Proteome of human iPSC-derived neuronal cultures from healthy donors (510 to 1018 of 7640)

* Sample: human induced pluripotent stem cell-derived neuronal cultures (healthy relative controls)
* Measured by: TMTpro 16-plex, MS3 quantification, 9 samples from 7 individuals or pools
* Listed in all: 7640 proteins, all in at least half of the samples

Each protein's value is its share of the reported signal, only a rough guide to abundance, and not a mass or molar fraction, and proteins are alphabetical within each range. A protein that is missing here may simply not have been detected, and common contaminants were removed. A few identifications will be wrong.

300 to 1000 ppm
ABCF1 (ATP-binding cassette sub-family F member 1); ACADM (Medium-chain specific acyl-CoA dehydrogenase, mitochondrial); ACADVL (Very long-chain specific acyl-CoA dehydrogenase, mitochondrial); ACAT2 (Acetyl-CoA acetyltransferase, cytosolic); ACO1 (Cytoplasmic aconitate hydratase); ACTC1 (Actin, alpha cardiac muscle 1); ACTR2 (Actin-related protein 2); ACTR3 (Actin-related protein 3); ADD2 (Beta-adducin); AFG3L2 (Mitochondrial inner membrane m-AAA protease component AFG3L2); AGPS (Alkyldihydroxyacetonephosphate synthase, peroxisomal); AGRN (Agrin); AHCTF1 (Protein ELYS); AIFM1 (Apoptosis-inducing factor 1, mitochondrial); AIMP1 (Aminoacyl tRNA synthase complex-interacting multifunctional protein 1); AK3 (GTP:AMP phosphotransferase AK3, mitochondrial); AKR1B1 (Aldo-keto reductase family 1 member B1); ALDH18A1 (Delta-1-pyrroline-5-carboxylate synthase); ALDH2 (Aldehyde dehydrogenase, mitochondrial); ALDH9A1 (4-trimethylaminobutyraldehyde dehydrogenase).
ALDOC (Fructose-bisphosphate aldolase C); AMPH (Amphiphysin); ANKFY1 (Rabankyrin-5); ANXA2 (Annexin A2); AP1B1 (AP-1 complex subunit beta-1); AP1M1 (AP-1 complex subunit mu-1); AP2A1 (AP-2 complex subunit alpha-1); AP2A2 (AP-2 complex subunit alpha-2); AP2M1 (AP-2 complex subunit mu); AP3B1 (AP-3 complex subunit beta-1); APEX1 (DNA repair nuclease/redox regulator APEX1); APMAP (Adipocyte plasma membrane-associated protein); ARCN1 (Coatomer subunit delta); ARHGAP21 (Rho GTPase-activating protein 21); ARHGAP35 (Rho GTPase-activating protein 35); ASPH (Aspartyl/asparaginyl beta-hydroxylase); ATAT1 (Alpha-tubulin N-acetyltransferase 1); ATP1A3 (Sodium/potassium-transporting ATPase subunit alpha-3); ATP5F1C (ATP synthase F(1) complex subunit gamma, mitochondrial); ATP5PD (ATP synthase peripheral stalk subunit d, mitochondrial).
ATP6V1C1 (V-type proton ATPase subunit C 1); ATP6V1H (V-type proton ATPase subunit H); ATXN10 (Ataxin-10); ATXN2L (Ataxin-2-like protein); BAIAP2 (BAR/IMD domain-containing adapter protein 2); BCAP31 (B-cell receptor-associated protein 31); CADPS (Calcium-dependent secretion activator 1); CALU (Calumenin); CAMSAP1 (Calmodulin-regulated spectrin-associated protein 1); CAPRIN1 (Caprin-1); CAPZB (F-actin-capping protein subunit beta); CARS1 (Cysteine--tRNA ligase, cytoplasmic); CBX5 (Chromobox protein homolog 5); CCDC88A (Girdin); CDC37 (Hsp90 co-chaperone Cdc37); CDC5L (Cell division cycle 5-like protein); CDH2 (Cadherin-2); CHERP (Calcium homeostasis endoplasmic reticulum protein); CIRBP (Cold-inducible RNA-binding protein); CMAS (N-acylneuraminate cytidylyltransferase).
CNN3 (Calponin-3); CNTN2 (Contactin-2); COPG2 (Coatomer subunit gamma-2); CORO1A (Coronin-1A); COTL1 (Coactosin-like protein); CPD (Carboxypeptidase D); CPSF1 (Cleavage and polyadenylation specificity factor subunit 1); CRACD (Capping protein-inhibiting regulator of actin dynamics); CS (Citrate synthase, mitochondrial); CSTF3 (Cleavage stimulation factor subunit 3); CTNNA2 (Catenin alpha-2); CTNNB1 (Catenin beta-1); CTPS2 (CTP synthase 2); CTSD (Cathepsin D); CTTN (Src substrate cortactin); CUL1 (Cullin-1); CUL2 (Cullin-2); CXADR (Coxsackievirus and adenovirus receptor); DARS1 (Aspartate--tRNA ligase, cytoplasmic); DCX (Neuronal migration protein doublecortin).
DDX18 (ATP-dependent RNA helicase DDX18); DDX21 (Nucleolar RNA helicase 2); DDX42 (ATP-dependent RNA helicase DDX42); DDX6 (Probable ATP-dependent RNA helicase DDX6); DEK (Protein DEK); DHX30 (ATP-dependent RNA helicase DHX30); DHX36 (ATP-dependent DNA/RNA helicase DHX36); DIAPH1 (Protein diaphanous homolog 1); DICER1 (Endoribonuclease Dicer); DIDO1 (Death-inducer obliterator 1); DIS3 (Exosome complex exonuclease RRP44); DKC1 (H/ACA ribonucleoprotein complex subunit DKC1); DLAT (Dihydrolipoyllysine-residue acetyltransferase component of pyruvate dehydrogenase complex, mitochondrial); DNAJA1 (DnaJ homolog subfamily A member 1); DNAJC7 (DnaJ homolog subfamily C member 7); DNMT1 (DNA (cytosine-5)-methyltransferase 1); DOCK1 (Dedicator of cytokinesis protein 1); DSTN (Destrin); DYNC1I2 (Cytoplasmic dynein 1 intermediate chain 2); DYNC1LI2 (Cytoplasmic dynein 1 light intermediate chain 2).
ECHS1 (Enoyl-CoA hydratase, mitochondrial); EDC4 (Enhancer of mRNA-decapping protein 4); EEF1D (Elongation factor 1-delta); EIF2S1 (Eukaryotic translation initiation factor 2 subunit 1); EIF3D (Eukaryotic translation initiation factor 3 subunit D); EIF3E (Eukaryotic translation initiation factor 3 subunit E); EIF3I (Eukaryotic translation initiation factor 3 subunit I); EIF3J (Eukaryotic translation initiation factor 3 subunit J); EIF4A3 (Eukaryotic initiation factor 4A-III); EIF5A (Eukaryotic translation initiation factor 5A-1); EML4 (Echinoderm microtubule-associated protein-like 4); EPB41L2 (Band 4.1-like protein 2); ERAP1 (Endoplasmic reticulum aminopeptidase 1); ERP29 (Endoplasmic reticulum resident protein 29); ESD (S-formylglutathione hydrolase); ETF1 (Eukaryotic peptide chain release factor subunit 1); ETFB (Electron transfer flavoprotein subunit beta); EXOC5 (Exocyst complex component 5); EZR (Ezrin); FBL (rRNA 2'-O-methyltransferase fibrillarin).
FDFT1 (Squalene synthase); FLII (Protein flightless-1 homolog); FMNL2 (Formin-like protein 2); FNBP1L (Formin-binding protein 1-like); FNDC3A (Fibronectin type-III domain-containing protein 3A); FTO (Alpha-ketoglutarate-dependent dioxygenase FTO); FXR1 (RNA-binding protein FXR1); G6PD (Glucose-6-phosphate 1-dehydrogenase); GFPT1 (Glutamine--fructose-6-phosphate aminotransferase [isomerizing] 1); GGCT (Gamma-glutamylcyclotransferase); GLDC (Glycine dehydrogenase (decarboxylating), mitochondrial); GLO1 (Lactoylglutathione lyase); GLRX3 (Glutaredoxin-3); GNAS (Guanine nucleotide-binding protein G(s) subunit alpha isoforms short); GNPDA1 (Glucosamine-6-phosphate deaminase 1); GOLGA2 (Golgin subfamily A member 2); GOLGA4 (Golgin subfamily A member 4); GOT1 (Aspartate aminotransferase, cytoplasmic); GPHN (Gephyrin); GRIPAP1 (GRIP1-associated protein 1).
GTF3C1 (General transcription factor 3C polypeptide 1); HADHB (Trifunctional enzyme subunit beta, mitochondrial); HARS1 (Histidine--tRNA ligase, cytoplasmic); HDGFL2 (Hepatoma-derived growth factor-related protein 2); HEATR1 (HEAT repeat-containing protein 1); HGS (Hepatocyte growth factor-regulated tyrosine kinase substrate); HMGB2 (High mobility group protein B2); HMGB3 (High mobility group protein B3); HNRNPA0 (Heterogeneous nuclear ribonucleoprotein A0); HNRNPAB (Heterogeneous nuclear ribonucleoprotein A/B); HNRNPLL (Heterogeneous nuclear ribonucleoprotein L-like); HSPE1 (10 kDa heat shock protein, mitochondrial); HTT (Huntingtin); IK (Protein Red); IMPA1 (Inositol monophosphatase 1); IPO9 (Importin-9); IST1 (IST1 homolog); ITGB1 (Integrin beta-1); KARS1 (Lysine--tRNA ligase); KHDRBS1 (KH domain-containing, RNA-binding, signal transduction-associated protein 1).
KIF21B (Kinesin-like protein KIF21B); KIF2A (Kinesin-like protein KIF2A); LAP3 (Cytosol aminopeptidase); LASP1 (LIM and SH3 domain protein 1); LBR (Delta(14)-sterol reductase LBR); LETM1 (Mitochondrial proton/calcium exchanger protein); LIMCH1 (LIM and calponin homology domains-containing protein 1); LRRC40 (Leucine-rich repeat-containing protein 40); LRRC47 (Leucine-rich repeat-containing protein 47); LRRC59 (Leucine-rich repeat-containing protein 59); LSS (Lanosterol synthase); LUC7L3 (Luc7-like protein 3); MAGED2 (Melanoma-associated antigen D2); MAPK1 (Mitogen-activated protein kinase 1); MAPRE1 (Microtubule-associated protein RP/EB family member 1); MAPT (Microtubule-associated protein tau); MAT2A (S-adenosylmethionine synthase isoform type-2); MCM2 (DNA replication licensing factor MCM2); MCM3 (DNA replication licensing factor MCM3); MCM4 (DNA replication licensing factor MCM4).
MCM5 (DNA replication licensing factor MCM5); MDC1 (Mediator of DNA damage checkpoint protein 1); MECP2 (Methyl-CpG-binding protein 2); MICAL1 ([F-actin]-monooxygenase MICAL1); MKI67 (Proliferation marker protein Ki-67); MLEC (Malectin); MTA1 (Metastasis-associated protein MTA1); MTDH (Protein LYRIC); MTOR (Serine/threonine-protein kinase mTOR); MYBBP1A (Myb-binding protein 1A); NAP1L4 (Nucleosome assembly protein 1-like 4); NAPG (Gamma-soluble NSF attachment protein); NARS1 (Asparagine--tRNA ligase, cytoplasmic); NAT10 (RNA cytidine acetyltransferase); NBAS (NBAS subunit of NRZ tethering complex); NBEA (Neurobeachin); NCBP1 (Nuclear cap-binding protein subunit 1); NEDD4L (E3 ubiquitin-protein ligase NEDD4-like); NIPBL (Nipped-B-like protein); NOP56 (Nucleolar protein 56).
NOP58 (Nucleolar protein 58); NSD2 (Histone-lysine N-methyltransferase NSD2); NSDHL (Sterol-4-alpha-carboxylate 3-dehydrogenase, decarboxylating); NSFL1C (NSFL1 cofactor p47); NSUN2 (RNA cytosine C(5)-methyltransferase NSUN2); NUCB1 (Nucleobindin-1); NUP107 (Nuclear pore complex protein Nup107); NUP133 (Nuclear pore complex protein Nup133); NUP210 (Nuclear pore membrane glycoprotein 210); OSBP (Oxysterol-binding protein 1); OSBPL8 (Oxysterol-binding protein-related protein 8); P4HA1 (Prolyl 4-hydroxylase subunit alpha-1); PABPC4 (Polyadenylate-binding protein 4); PAK2 (Serine/threonine-protein kinase PAK 2); PAPSS1 (Bifunctional 3'-phosphoadenosine 5'-phosphosulfate synthase 1); PARK7 (Parkinson disease protein 7); PCCA (Propionyl-CoA carboxylase alpha chain, mitochondrial); PCM1 (Pericentriolar material 1 protein); PCNA (Proliferating cell nuclear antigen); PDAP1 (28 kDa heat- and acid-stable phosphoprotein).
PDIA6 (Protein disulfide-isomerase A6); PDS5A (Sister chromatid cohesion protein PDS5 homolog A); PFAS (Phosphoribosylformylglycinamidine synthase); PFKL (ATP-dependent 6-phosphofructokinase, liver type); PFN2 (Profilin-2); PGAM1 (Phosphoglycerate mutase 1); PGM1 (Phosphoglucomutase-1); PGRMC1 (Membrane-associated progesterone receptor component 1); PHB2 (Prohibitin-2); PHF6 (PHD finger protein 6); PHIP (PH-interacting protein); PHYHIPL (Phytanoyl-CoA hydroxylase-interacting protein-like); PITPNA (Phosphatidylinositol transfer protein alpha isoform); PLAA (Phospholipase A-2-activating protein); PLCD1 (1-phosphatidylinositol 4,5-bisphosphate phosphodiesterase delta-1); PLIN3 (Perilipin-3); PLXNB2 (Plexin-B2); POGZ (Pogo transposable element with ZNF domain); POLDIP3 (Polymerase delta-interacting protein 3); POLR2B (DNA-directed RNA polymerase II subunit RPB2).
PPA1 (Inorganic pyrophosphatase); PPP1R12A (Protein phosphatase 1 regulatory subunit 12A); PPP5C (Serine/threonine-protein phosphatase 5); PPP6R3 (Serine/threonine-protein phosphatase 6 regulatory subunit 3); PRDX5 (Peroxiredoxin-5, mitochondrial); PRKCSH (Glucosidase 2 subunit beta); PRMT1 (Protein arginine N-methyltransferase 1); PRMT5 (Protein arginine N-methyltransferase 5); PRPF19 (Pre-mRNA-processing factor 19); PRXL2A (Peroxiredoxin-like 2A); PSMA1 (Proteasome subunit alpha type-1); PSMA3 (Proteasome subunit alpha type-3); PSMA6 (Proteasome subunit alpha type-6); PSMC4 (26S proteasome regulatory subunit 6B); PSMC6 (26S proteasome regulatory subunit 10B); PSMD6 (26S proteasome non-ATPase regulatory subunit 6); PSPC1 (Paraspeckle component 1); PTBP2 (Polypyrimidine tract-binding protein 2); PTK2 (Focal adhesion kinase 1); PTMS (Parathymosin).
PTPN11 (Tyrosine-protein phosphatase non-receptor type 11); PTPN23 (Tyrosine-protein phosphatase non-receptor type 23); QARS1 (Glutamine--tRNA ligase); RAB10 (Ras-related protein Rab-10); RAB3GAP2 (Rab3 GTPase-activating protein non-catalytic subunit); RABGAP1 (Rab GTPase-activating protein 1); RALGAPA1 (Ral GTPase-activating protein subunit alpha-1); RALY (RNA-binding protein Raly); RANBP1 (Ran-specific GTPase-activating protein); RANGAP1 (Ran GTPase-activating protein 1); RAP1GDS1 (Rap1 GTPase-GDP dissociation stimulator 1); RBM10 (RNA-binding protein 10); RBM12B (RNA-binding protein 12B); RBM26 (RNA-binding protein 26); RBM39 (RNA-binding protein 39); RCN2 (Reticulocalbin-2); RNMT (mRNA cap guanine-N(7) methyltransferase); RPAP3 (RNA polymerase II-associated protein 3); RPL13A (Large ribosomal subunit protein uL13); RPL18A (Large ribosomal subunit protein eL20).
RPL19 (Large ribosomal subunit protein eL19); RPL24 (Large ribosomal subunit protein eL24); RPL28 (Large ribosomal subunit protein eL28); RPL6 (Large ribosomal subunit protein eL6); RPL7A (Large ribosomal subunit protein eL8); RPS11 (Small ribosomal subunit protein uS17); RPS13 (Small ribosomal subunit protein uS15); RPS15A (Small ribosomal subunit protein uS8); RPS18 (Small ribosomal subunit protein uS13); RPS7 (Small ribosomal subunit protein eS7); RPS8 (Small ribosomal subunit protein eS8); RPS9 (Small ribosomal subunit protein uS4); RPSA (Small ribosomal subunit protein uS2); RRP12 (RRP12-like protein); RSL1D1 (Ribosomal L1 domain-containing protein 1); RTF1 (RNA polymerase-associated protein RTF1 homolog); SARS1 (Serine--tRNA ligase, cytoplasmic); SART1 (U4/U6.U5 tri-snRNP-associated protein 1); SBF1 (Myotubularin-related protein 5); SCARB2 (Lysosome membrane protein 2).
SCRIB (Protein scribble homolog); SEC16A (Protein transport protein Sec16A); SEC24C (Protein transport protein Sec24C); SGTA (Small glutamine-rich tetratricopeptide repeat-containing protein alpha); SH3PXD2B (SH3 and PX domain-containing protein 2B); SIN3A (Paired amphipathic helix protein Sin3a); SKIC2 (Superkiller complex protein 2); SKP1 (S-phase kinase-associated protein 1); SLC25A13 (Electrogenic aspartate/glutamate antiporter SLC25A13, mitochondrial); SLK (STE20-like serine/threonine-protein kinase); SLTM (SAFB-like transcription modulator); SMARCD1 (SWI/SNF-related matrix-associated actin-dependent regulator of chromatin subfamily D member 1); SMC4 (Structural maintenance of chromosomes protein 4); SMU1 (WD40 repeat-containing protein SMU1); SNCG (Gamma-synuclein); SNX6 (Sorting nexin-6); SRP54 (Signal recognition particle subunit SRP54); SRP68 (Signal recognition particle subunit SRP68); SRP72 (Signal recognition particle subunit SRP72); SRP9 (Signal recognition particle 9 kDa protein).
SRPRA (Signal recognition particle receptor subunit alpha); SSRP1 (FACT complex subunit SSRP1); STRAP (Serine-threonine kinase receptor-associated protein); STRBP (Spermatid perinuclear RNA-binding protein); STXBP1 (Syntaxin-binding protein 1); SUPT5H (Transcription elongation factor SPT5); SUPT6H (Transcription elongation factor SPT6); SYNJ1 (Synaptojanin-1); TBCB (Tubulin-folding cofactor B); TBCD (Tubulin-specific chaperone D); TBCE (Tubulin-specific chaperone E); TCERG1 (Transcription elongation regulator 1); THOC2 (THO complex subunit 2); THSD7A (Thrombospondin type-1 domain-containing protein 7A); THUMPD1 (THUMP domain-containing protein 1); THYN1 (Thymocyte nuclear protein 1); TJP1 (Tight junction protein 1); TMED10 (Transmembrane emp24 domain-containing protein 10); TNPO3 (Transportin-3); TRIM2 (Tripartite motif-containing protein 2).
TRIP12 (E3 ubiquitin-protein ligase TRIP12); TRMT10C (tRNA methyltransferase 10 homolog C); TSG101 (Tumor susceptibility gene 101 protein); U2AF2 (Splicing factor U2AF 65 kDa subunit); UFL1 (E3 UFM1-protein ligase 1); UGDH (UDP-glucose 6-dehydrogenase); UQCRC2 (Cytochrome b-c1 complex subunit 2, mitochondrial); USP10 (Ubiquitin carboxyl-terminal hydrolase 10); USP11 (Ubiquitin carboxyl-terminal hydrolase 11); USP14 (Ubiquitin carboxyl-terminal hydrolase 14); USP47 (Ubiquitin carboxyl-terminal hydrolase 47); VAC14 (Protein VAC14 homolog); VAPA (Vesicle-associated membrane protein-associated protein A); VAT1 (Synaptic vesicle membrane protein VAT-1 homolog); VBP1 (Prefoldin subunit 3); VDAC2 (Non-selective voltage-gated ion channel VDAC2); VPS13C (Intermembrane lipid transfer protein VPS13C); WAPL (Wings apart-like protein homolog); WARS1 (Tryptophan--tRNA ligase, cytoplasmic); XPNPEP1 (Xaa-Pro aminopeptidase 1).
XPO7 (Exportin-7); YKT6 (Synaptobrevin homolog YKT6); YWHAQ (14-3-3 protein theta); ZMYM2 (Zinc finger MYM-type protein 2); ZNF512 (Zinc finger protein 512).

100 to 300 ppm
ABCD3 (ATP-binding cassette sub-family D member 3); ABCE1 (ATP-binding cassette sub-family E member 1); ADD1 (Alpha-adducin); ADSS2 (Adenylosuccinate synthetase isozyme 2); AGL (Glycogen debranching enzyme); ALDH3A2 (Aldehyde dehydrogenase family 3 member A2); ALDH5A1 (Succinate-semialdehyde dehydrogenase, mitochondrial); ANXA6 (Annexin A6); ARFGEF1 (Brefeldin A-inhibited guanine nucleotide-exchange protein 1); ARL3 (ADP-ribosylation factor-like protein 3); ASCC3 (Activating signal cointegrator 1 complex subunit 3); ATP5IF1 (ATPase inhibitor, mitochondrial); BIN1 (Myc box-dependent-interacting protein 1); BLMH (Bleomycin hydrolase); BOD1L1 (Biorientation of chromosomes in cell division protein 1-like 1); CAMSAP2 (Calmodulin-regulated spectrin-associated protein 2); CAP2 (Adenylyl cyclase-associated protein 2); CAPN1 (Calpain-1 catalytic subunit); CAT (Catalase); CCDC124 (Coiled-coil domain-containing protein 124); CDC73 (Parafibromin); CLIC4 (Chloride intracellular channel protein 4); CNN2 (Calponin-2); CNP (2',3'-cyclic-nucleotide 3'-phosphodiesterase); COPS2 (COP9 signalosome complex subunit 2).
COPS3 (COP9 signalosome complex subunit 3); COPS4 (COP9 signalosome complex subunit 4); CORO7 (Coronin-7); CRKL (Crk-like protein); CRYZ (Quinone oxidoreductase); CSK (Tyrosine-protein kinase CSK); CTCF (Transcriptional repressor CTCF); CTPS1 (CTP synthase 1); DAAM1 (Disheveled-associated activator of morphogenesis 1); DDAH2 (Putative hydrolase DDAH2); DDX39B (Spliceosome RNA helicase DDX39B); DECR1 (2,4-dienoyl-CoA reductase [(3E)-enoyl-CoA-producing], mitochondrial); DHX38 (Pre-mRNA-splicing factor ATP-dependent RNA helicase PRP16); DIP2B (Disco-interacting protein 2 homolog B); DLD (Dihydrolipoyl dehydrogenase, mitochondrial); DLGAP4 (Disks large-associated protein 4); DMXL2 (DmX-like protein 2); DNAJC13 (DnaJ homolog subfamily C member 13); EIF2B1 (Translation initiation factor eIF2B subunit alpha); EIF3G (Eukaryotic translation initiation factor 3 subunit G); EIF3H (Eukaryotic translation initiation factor 3 subunit H); ERC1 (ELKS/Rab6-interacting/CAST family member 1); ERH (Enhancer of rudimentary homolog); ESYT1 (Extended synaptotagmin-1); EXOC1 (Exocyst complex component 1).
EXOC4 (Exocyst complex component 4); EXOSC10 (Exosome complex component 10); FDPS (Farnesyl pyrophosphate synthase); FKBP15 (FK506-binding protein 15); FKBP5 (Peptidyl-prolyl cis-trans isomerase FKBP5); FUBP3 (Far upstream element-binding protein 3); GBF1 (Golgi-specific brefeldin A-resistance guanine nucleotide exchange factor 1); GNAO1 (Guanine nucleotide-binding protein G(o) subunit alpha); GTF2F2 (General transcription factor IIF subunit 2); H2BC12L (Histone H2B type F-S); HDAC6 (Protein deacetylase HDAC6); HK2 (Hexokinase-2); HMGA1 (High mobility group protein HMG-I/HMG-Y); HMGA2 (High mobility group protein HMGI-C); HMOX2 (Heme oxygenase 2); HSD17B10 (3-hydroxyacyl-CoA dehydrogenase type-2); HSDL2 (Hydroxysteroid dehydrogenase-like protein 2); IRGQ (Immunity-related GTPase family Q protein); KALRN (Kalirin); KIDINS220 (Kinase D-interacting substrate of 220 kDa); KLC2 (Kinesin light chain 2); LLGL1 (Lethal(2) giant larvae protein homolog 1); LONP1 (Lon protease homolog, mitochondrial); LYPLA2 (Acyl-protein thioesterase 2); MAGOH (Protein mago nashi homolog).
MMUT (Methylmalonyl-CoA mutase, mitochondrial); MSI1 (RNA-binding protein Musashi homolog 1); MTA2 (Metastasis-associated protein MTA2); NAMPT (Nicotinamide phosphoribosyltransferase); NAP1L1 (Nucleosome assembly protein 1-like 1); NAV1 (Neuron navigator 1); NDUFV1 (NADH dehydrogenase [ubiquinone] flavoprotein 1, mitochondrial); NEK9 (Serine/threonine-protein kinase Nek9); NF1 (Neurofibromin); NHLRC2 (NHL repeat-containing protein 2); NUP153 (Nuclear pore complex protein Nup153); NUP54 (Nucleoporin p54); OGDH (2-oxoglutarate dehydrogenase complex component E1); OGT (UDP-N-acetylglucosamine--peptide N-acetylglucosaminyltransferase 110 kDa subunit); OXCT1 (Succinyl-CoA:3-ketoacid coenzyme A transferase 1, mitochondrial); PALM (Paralemmin-1); PANK4 (4'-phosphopantetheine phosphatase); PAPOLA (Poly(A) polymerase alpha); PDHA1 (Pyruvate dehydrogenase E1 component subunit alpha, somatic form, mitochondrial); PDHB (Pyruvate dehydrogenase E1 component subunit beta, mitochondrial); PDLIM5 (PDZ and LIM domain protein 5); PEX19 (Peroxisomal biogenesis factor 19); PFDN6 (Prefoldin subunit 6); PGM2 (Phosphopentomutase); PMPCA (Mitochondrial-processing peptidase subunit alpha).
PRKAR2A (cAMP-dependent protein kinase type II-alpha regulatory subunit); PRP4K (Serine/threonine-protein kinase PRP4 homolog); PRPF3 (U4/U6 small nuclear ribonucleoprotein Prp3); PRPF31 (U4/U6 small nuclear ribonucleoprotein Prp31); PSMA7 (Proteasome subunit alpha type-7); PSMD14 (26S proteasome non-ATPase regulatory subunit 14); PSMD4 (26S proteasome non-ATPase regulatory subunit 4); RAB14 (Ras-related protein Rab-14); RAB3GAP1 (Rab3 GTPase-activating protein catalytic subunit); RAD23B (UV excision repair protein RAD23 homolog B); RBBP6 (E3 ubiquitin-protein ligase RBBP6); RBM28 (RNA-binding protein 28); RECQL (ATP-dependent DNA helicase Q1); RNF20 (E3 ubiquitin-protein ligase BRE1A); RNF40 (E3 ubiquitin-protein ligase BRE1B); RNH1 (Ribonuclease inhibitor); RPL10A (Large ribosomal subunit protein uL1); RPS12 (Small ribosomal subunit protein eS12); RPS16 (Small ribosomal subunit protein uS9); RPS17 (Small ribosomal subunit protein eS17); RTN1 (Reticulon-1); SARM1 (NAD(+) hydrolase SARM1); SBDS (Ribosome maturation protein SBDS); SCFD1 (Sec1 family domain-containing protein 1); SCRN1 (Secernin-1).
SDHA (Succinate dehydrogenase [ubiquinone] flavoprotein subunit, mitochondrial); SEC23IP (SEC23-interacting protein); SEC63 (Translocation protein SEC63 homolog); SMG1 (Serine/threonine-protein kinase SMG1); SNRPD2 (Small nuclear ribonucleoprotein Sm D2); SPAG9 (C-Jun-amino-terminal kinase-interacting protein 4); STAM (Signal transducing adapter molecule 1); STAU2 (Double-stranded RNA-binding protein Staufen homolog 2); TFAM (Transcription factor A, mitochondrial); TPPP3 (Tubulin polymerization-promoting protein family member 3); TUBB3 (Tubulin beta-3 chain); TXN (Thioredoxin); TXNDC5 (Thioredoxin domain-containing protein 5); UBR5 (E3 ubiquitin-protein ligase UBR5); USP9X (Ubiquitin carboxyl-terminal hydrolase 9X); UTRN (Utrophin); WDR44 (WD repeat-containing protein 44); ZC3H15 (Zinc finger CCCH domain-containing protein 15); ZMYND8 (MYND-type zinc finger-containing chromatin reader ZMYND8).